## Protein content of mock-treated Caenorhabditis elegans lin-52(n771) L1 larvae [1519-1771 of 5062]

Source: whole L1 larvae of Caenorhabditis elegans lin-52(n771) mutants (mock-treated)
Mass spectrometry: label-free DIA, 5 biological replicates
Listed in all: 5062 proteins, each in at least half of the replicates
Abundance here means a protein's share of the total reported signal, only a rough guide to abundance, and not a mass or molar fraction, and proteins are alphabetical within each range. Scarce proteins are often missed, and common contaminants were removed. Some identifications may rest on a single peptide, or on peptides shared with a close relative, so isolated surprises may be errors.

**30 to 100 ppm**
Symbol,Protein id,Protein
2O16,G5EC67,2O16
aagr-4,O17352,Acid Alpha Glucosidase Relate
aakb-2,Q9NAH7,AMP-Activated Kinase Beta subunit
aat-3,A0A0K3AVL7,Amino Acid Transporter
acdh-13,H2KYN3,Acyl CoA DeHydrogenase
acsd-1,Q8T8B9,2-amino-3-carboxymuconate-6-semialdehyde decarboxylase
air-1,G5EDL3,Aurora/Ipl1 Related kinase
algn-7,Q9U1Z2,"Asparagine Linked Glycosylation (ALG) homolog, Nematode"
aman-1,Q20829,Alpha-mannosidase
aps-1,O16369,"AdaPtin, Small chain (Clathrin associated complex)"
atg-7,G5EBK4,AuTophaGy (Yeast Atg homolog)
B0035.13,Q17437,Fungal lipase-type domain-containing protein
B0035.3,Q17432,Macro domain-containing protein
B0041.8,Q95R19,Plus3 domain-containing protein
B0491.7,Q17514,Diphthine synthase
B0507.8,Q22882,Protein containing ALS2cr12 (ALS2CR12) signature
C01B10.10,Q17542,Carboxylesterase type B domain-containing protein
C01B4.6,G5ECR6,Aldose 1-epimerase
C01F1.1,Q17558,Transcription initiation factor IIF subunit alpha
C09F9.2,O62055,EGF-like domain-containing protein
C11D2.4,O45069,Queuosine 5'-phosphate N-glycosylase/hydrolase
C14C6.2,A0A0K3AXM4,ShKT domain-containing protein
C14H10.3,B1Q254,Pyridoxal-dependent decarboxylase domain-containing protein 1
C16A11.2,H2KYD0,CCDC93 N-terminal domain-containing protein
C16A3.6,Q18035,Protein MAK16 homolog
C17F4.7,Q9BKP8,MD-2-related lipid-recognition domain-containing protein
C17G10.1,Q09973,uS12 prolyl 3-hydroxylase
C18D11.3,Q9XTZ3,Fcf2 domain-containing protein
C27A7.5,A5Z2U5,asparaginase
C27F2.4,Q18257,Methyltransferase BUD23
C29F5.1,Q18310,START domain-containing protein
C29F7.1,O17620,CHK kinase-like domain-containing protein
C32H11.4,Q9XUH7,CUB-like domain-containing protein
C36B1.14,Q3S1J0,Cysteine-rich PDZ-binding protein
C36B7.6,Q966P8,Cleft lip and palate transmembrane protein 1 homolog
C36E6.1,Q9BLA0,K Homology domain-containing protein
C39H7.4,Q18550,MARVEL domain-containing protein
C44B7.2,Q95QR5,RRM domain-containing protein
C45B2.6,Q95YD2,phospholipase A2
C49A9.9,Q9BKP7,FHA domain-containing protein
C49C8.5,Q18705,Fibrinogen C-terminal domain-containing protein
C50F4.1,Q18739,CHK kinase-like domain-containing protein
C50F4.16,Q95ZW9,Uridine diphosphate glucose pyrophosphatase NUDT14
cbl-1,O02215,Cystathionine Beta Lyase
CELE_D1005.2,Q18910,UTP--glucose-1-phosphate uridylyltransferase
CELE_D1069.3,Q6A586,Hyccin
CELE_D2030.2,P90788,"ATP-dependent Clp protease ATP-binding subunit clpX-like, mitochondrial"
CELE_D2030.3,P90790,Fanconi anemia group I protein
CELE_D2092.4,P91194,Thioredoxin domain-containing protein
CELE_E01A2.1,A9CZN9,GCS light chain
CELE_E04F6.4,Q19056,PLD phosphodiesterase domain-containing protein
CELE_E04F6.8,Q19063,Cuticle protein
CELE_E04F6.9,Q19064,Periplasmic protein
CELE_F01F1.2,Q19093,COX assembly mitochondrial protein
CELE_F09E10.7,A0A078BPG0,DUF4440 domain-containing protein
CELE_F10B5.8,Q9U3K2,Integrator complex subunit 11
CELE_F13E9.11,K8ESG8,Transmembrane protein
CELE_F17C11.2,Q19513,Neuronal small secreted protein
CELE_F28B3.10,Q95R11,Chloride channel protein CLC-d
CELE_F32H2.10,Q95QH1,Integrator complex subunit 1 R4 domain-containing protein
CELE_F37C4.6,O61196,Pyridine nucleotide-disulfide oxidoreductase domain-containing protein 2
CELE_F43D2.6,Q564S3,Uncharacterized protein
CELE_F46G11.1,Q5WRT0,SF4 helicase domain-containing protein
CELE_F48C1.6,O01572,OCIA domain-containing protein
CELE_F49B2.6,G5EGH4,Aminopeptidase
CELE_F49C12.9,P90879,UBA domain-containing protein
CELE_F52C12.6,B5WWL2,non-specific serine/threonine protein kinase
CELE_F53F8.5,O62258,SAM domain-containing protein
CELE_F53H1.1,Q965K2,RNA helicase
CELE_F53H1.4,O45075,PHD-type domain-containing protein
CELE_F55F8.2,P91340,ATP-dependent RNA helicase
CELE_F56D5.6,I2HAJ8,Dentin sialophosphoprotein-like
CELE_F57B10.5,O44738,GOLD domain-containing protein
CELE_F58B4.5,Q20974,CHK kinase-like domain-containing protein
CELE_F59E12.1,O01905,Bromo domain-containing protein
CELE_H06H21.11,Q400L6,Uncharacterized protein
CELE_H06I04.3,Q5CCJ2,Putative rRNA methyltransferase
CELE_H43I07.3,Q8WSL9,dolichyl-phosphate beta-glucosyltransferase
CELE_K01D12.6,Q21096,MItoGuArdin homolog
CELE_K05C4.5,Q9XUU8,WD_REPEATS_REGION domain-containing protein
CELE_K07F5.14,Q21298,NUC153 domain-containing protein
CELE_K10D3.4,Q21418,BPTI/Kunitz inhibitor domain-containing protein
CELE_K11H12.7,P91372,Protein sleepless
CELE_M01E11.2,P91401,Beta-catenin-like protein 1 N-terminal domain-containing protein
CELE_M05D6.2,G5ECL1,T-complex protein 11-like protein 1
CELE_M05D6.5,B7WN91,HIG1 domain-containing protein
CELE_M106.3,Q0G839,Prostaglandin reductase 2
CELE_R08E3.1,Q21850,EGF-like domain-containing protein
CELE_R09F10.1,Q23030,Papain family cysteine protease
CELE_R119.3,O61709,"DeHydrogenases, Short chain"
CELE_R12C12.9,H2L0B6,Lysosomal cobalamin transporter
CELE_R13A5.10,Q95Y87,CMP/dCMP-type deaminase domain-containing protein
CELE_R193.2,Q9N5F6,VWFA domain-containing protein
CELE_T01C8.2,Q22065,PHB domain-containing protein
CELE_T02B11.3,H2L0C8,DUF19 domain-containing protein
CELE_T04A11.1,G5EG50,Phenazine biosynthesis-like domain-containing protein
CELE_T05H10.1,Q22240,Ubiquitin carboxyl-terminal hydrolase
CELE_T12A2.7,Q22417,Pre-mRNA-splicing factor SPF27
CELE_T12D8.9,G5EBU8,Protein PFC0760c-like
CELE_T18D3.1,Q22540,WD repeat-containing protein 89
CELE_T20B3.1,Q9XUN8,Choline/carnitine acyltransferase domain-containing protein
CELE_T25B9.1,Q22768,Aminotransferase class I/classII large domain-containing protein
CELE_T28C6.7,Q22847,Kinesin motor domain-containing protein
CELE_VM106R.1,A0PD34,BTB domain-containing protein
CELE_W01A11.1,Q23068,Epoxide hydrolase
CELE_Y105E8A.1,Q9NF23,Glutaredoxin domain-containing protein
CELE_Y106G6D.7,Q9U304,RRM domain-containing protein
CELE_Y106G6H.1,Q9U301,Saposin B-type domain-containing protein
CELE_Y15E3A.4,Q9U2R3,Major facilitator superfamily (MFS) profile domain-containing protein
CELE_Y17G7B.12,Q9XXI3,RNA exonuclease 4
CELE_Y24F12A.1,Q9U2Q7,Deoxyribonuclease TATDN2
CELE_Y34B4A.9,Q95Y28,DUF19 domain-containing protein
CELE_Y39A1A.3,G5EEN7,Sjogren's syndrome/scleroderma autoantigen 1 (Autoantigen p27)
CELE_Y41C4A.9,Q9U2I4,Digestive organ expansion factor homolog
CELE_Y41D4A.4,Q95Y24,Transmembrane 9 superfamily member
CELE_Y41D4B.11,Q95Y11,DUF1014-domain-containing protein
CELE_Y44E3A.4,Q6A573,SH3 domain-containing protein
CELE_Y45F10B.13,G5EDA8,Chitin-binding type-2 domain-containing protein
CELE_Y45G5AL.1,H2L0K4,Late endosomal/lysosomal adaptor and MAPK and MTOR activator 1
CELE_Y47A7.2,Q9BKR3,Venom polypeptide
CELE_Y47D9A.1,Q9N4V3,Nucleotidyl transferase domain-containing protein
CELE_Y48C3A.14,H1UBJ9,DNA topoisomerase
CELE_Y48G1C.8,V6CL71,OTU domain-containing protein
CELE_Y54G11A.17,C0Z3L6,L51_S25_CI-B8 domain-containing protein
CELE_Y54G11A.2,Q9XW03,Coiled-coil domain-containing protein 25
CELE_Y54G11A.4,Q9XW01,Tetratricopeptide repeat protein 38
CELE_Y55F3BR.6,A0A1I6CMC9,SHSP domain-containing protein
CELE_Y62E10A.20,Q2HQK3,Tim44-like domain-containing protein
CELE_Y71F9AL.1,Q9N4H1,tRNA (guanine(10)-N(2))-methyltransferase TRMT11
CELE_Y71G12B.6,Q95XM5,NAD(P)-binding domain-containing protein
CELE_Y73C8B.3,Q9N4E2,AB hydrolase-1 domain-containing protein
CELE_ZC204.12,P91544,MATH domain-containing protein
CELE_ZK185.3,O44195,Glycine N-acyltransferase-like protein
CELE_ZK265.7,Q94404,NAM-associated domain-containing protein
CELE_ZK430.7,Q23494,DDB1- and CUL4-associated factor 13
CELE_ZK546.2,Q23526,Disease resistance R13L4/SHOC-2-like LRR domain-containing protein
CELE_ZK856.7,Q23642,Secreted protein
ckc-1,Q22820,Choline Kinase C
cku-70,Q9U2D2,Caenorhabditis KU
cku-80,Q21829,ATP-dependent DNA helicase II subunit 2
clec-84,Q8WTL2,C-type LECtin
clpf-1,P52874,Protein clpf-1
coq-1,P91093,COenzyme Q (Ubiquinone) biosynthesis
cox-11,Q95QD5,Cytochrome OXidase assembly protein
crh-2,Q4JFH9,CREB homolog crh-2
ctg-2,B7WN92,CRAL/TRIO and GOLD domain containing
cyp-37a1,Q9XVA6,CYtochrome P450 family
dab-1,Q8I4H0,DAB (Drosophila disabled) homolog
ddl-3,Q7K742,Daf-16-Dependent Longevity (WT but not daf-16 lifespan increased)
dhs-22,Q9XVS9,"DeHydrogenases, Short chain"
dli-1,G5ECK7,Dynein Light Intermediate chain
dyrb-1,Q22752,Dynein light chain roadblock
dys-1,Q9TW65,Dystrophin-1
efhd-1,Q9U2A6,EF HanD calcium binding protein
endu-2,Q9GYM9,"ENDonuclease, poly(U) specific"
ent-2,Q93871,Equilibrative Nucleoside Transporter
esyt-2,O76835,Extended SYnapTotagmin homolog
etr-1,A0A0K3AUP0,ELAV-Type RNA binding-protein family
exoc-8,Q95Q35,EXOCyst component
exos-1,Q9XXD2,Exosome complex component CSL4 homolog
exos-4.2,Q9N4P9,EXOSome (Multiexonuclease complex) component
fars-2,G5ECI8,Mitochondrial phenylalanyl-tRNA synthetase
feh-1,A0A0K3ARY0,Mammalian FE65 Homolog
fipp-1,A0A164D3G3,Factor Interacting with Poly(A) Polymerase
fntb-1,Q19752,"FarNesylTransferase, Beta subunit"
gcp-2.1,P91406,Glutamate carboxypeptidase 2 homolog
golg-4,G5EEK2,GOLGi associated coiled-coil protein homolog
grsp-2,C6KRI7,Glycine Rich Secreted Protein
hgrs-1,Q17796,Hepatocyte Growth factor-Regulated TK Substrate (HRS) family
hlh-30,H2KZZ2,Helix-loop-helix protein 30
hmt-1,G5EFD4,Heavy metal tolerance factor 1
hoe-1,O44476,Zinc phosphodiesterase ELAC protein 2 homolog
hpl-2,G5EDE2,Chromobox protein homolog hpl-2
hsb-1,Q9U3B7,Heat Shock factor Binding protein
kcc-2,H2KZC2,K+/Cl-Cotransporter
klo-1,Q18758,KLOtho (Mammalian aging-associated protein) homolog
lec-11,Q94215,Galectin
let-526,J7SA49,ARID domain-containing protein
lpin-1,Q9XXT5,LiPIN (Mammalian lipodystrophy associated) homolog
lron-3,Q93177,ELRR (Extracellular Leucine-Rich Repeat) ONly
madd-3,G5EDB2,Probable dual specificity protein kinase madd-3
magu-3,P91182,MAGUK family
mca-1,G5EFR6,Plasma membrane calcium-transporting ATPase mca-1
mcm-2,Q9XXI9,DNA helicase
mct-4,H2L0E5,MonoCarboxylate Transporter family
mdf-1,G5EFM0,MAD (Yeast Mitosis arrest DeFicient) related
mec-5,G5EFQ9,MEC-5
mlt-2,Q17583,ANK_REP_REGION domain-containing protein
mop-25.1,Q21643,MO25 (MOuse embryo scaffolding Protein) homolog
mrp-7,Q9U2G5,Multidrug resistance protein mrp-7
mrpl-16,Q22140,"Mitochondrial Ribosomal Protein, Large"
mrpl-30,Q9UA63,"Mitochondrial Ribosomal Protein, Large"
mrpl-37,O18199,"Mitochondrial Ribosomal Protein, Large"
mrpl-4,O17005,"Mitochondrial Ribosomal Protein, Large"
mrpl-53,Q7YX52,"Mitochondrial Ribosomal Protein, Large"
mrps-11,Q23155,"Mitochondrial Ribosomal Protein, Small"
nhl-2,Q19818,NHL (Ring finger b-box coiled coil) domain containing
nhr-49,O45666,Nuclear hormone receptor family member nhr-49
nrd-1,O01864,NRD (Yeast Nuclear pre-mRNA Down-regulation) homolog
ntl-9,Q18224,NOT-Like (Yeast CCR4/NOT complex component)
nuaf-3,Q93931,NADH:Ubiquinone oxidoreductase Assembly Factor
nucb-1,Q20384,NUCleoBindin homolog
nuo-3,A5Z2X2,NADH Ubiquinone Oxidoreductase
nxt-1,Q9U757,NTF2-related export protein
obr-4,O01686,Oxysterol-binding protein
pgp-2,A0A0K3AQN5,P-GlycoProtein related
phat-4,O16424,PHAryngeal gland Toxin-related
phf-10,Q2A950,PHd Finger family
prp-31,Q9N592,Yeast PRP (Splicing factor) related
prx-14,Q93930,PeRoXisome assembly factor
ptr-21,Q9N2Z6,PaTched Related family
ras-1,G5EBK8,GTP binding protein
ras-2,G5EGA7,GTP binding protein
rbc-1,J7S122,RaBConnectin related
rfc-3,Q18547,RFC (DNA replication factor) family
rha-1,Q22307,ATP-dependent RNA helicase A
rnh-1.0,Q21024,ribonuclease H
rpb-4,O02092,RNA Polymerase II (B) subunit
sac-1,Q93641,SAC1 PIP phosphatase (Yeast Suppressor of ACtin) homolog
sago-1,A0A0T7CIX3,Piwi-like protein
sbt-1,Q9XTY3,Seven B Two (Mammalian 7BT prohormone convertase chaperone) homolog
sec-24.2,Q23368,Yeast SEC homolog
set-27,Q9BL48,SET (Trithorax/polycomb) domain containing
sly-1,A7LPF3,SLY1 homolog
smk-1,H2KYN6,SMEK (Dictyostelium Suppressor of MEK null) homolog
snt-3,Q965S5,SyNapTotagmin
soc-2,Q22875,Leucine-rich repeat protein soc-2
sph-1,O44511,SynaptoPHysin
spp-15,Q9BIC4,SaPosin-like Protein family
spp-23,Q6AW11,SaPosin-like Protein family
sqrd-1,C6KRP5,Sulfide Quinone oxidoReDuctase
stc-1,Q20752,STCH (Truncated HSP) family
suf-1,Q19866,SUppressor-of-Forked (Drosophila) homolog
swd-2.2,Q18403,Set1 WD40 repeat protein homolog
tag-273,A0A061AD47,LIM zinc-binding domain-containing protein
tli-1,Q93565,ToLlIp homolog
tsg-101,O76258,Tumor Susceptibility Gene homolog
ttr-20,Q20089,TransThyretin-Related family domain
ttr-21,O17776,TransThyretin-Related family domain
ttr-7,Q7YZH4,TransThyretin-Related family domain
ugt-11,O01616,UDP-GlucuronosylTransferase
ugt-57,Q19082,UDP-GlucuronosylTransferase
ula-1,Q18217,NEDD8-activating enzyme E1 regulatory subunit
ulp-2,Q23238,Ubiquitin-like protease 2
vab-19,G5EDN8,ANK_REP_REGION domain-containing protein
vars-1,Q23360,Valyl Amino-acyl tRNA Synthetase
vps-26,O01258,Vacuolar protein sorting-associated protein 26
vps-35,Q21053,Vacuolar protein sorting-associated protein 35
Y39A1A.21,Q9XX11,ATP synthase subunit C lysine N-methyltransferase
Y92H12BL.1,Q8MXQ7,Threonylcarbamoyladenosine tRNA methylthiotransferase
zhit-3,Q23644,"Zinc finger, HIT-type"
zipt-9,Q9XVJ5,"Zrt (ZRT), Irt-(IRT-) like Protein Transporter"
ZK512.2,P34640,Probable ATP-dependent RNA helicase DDX55 homolog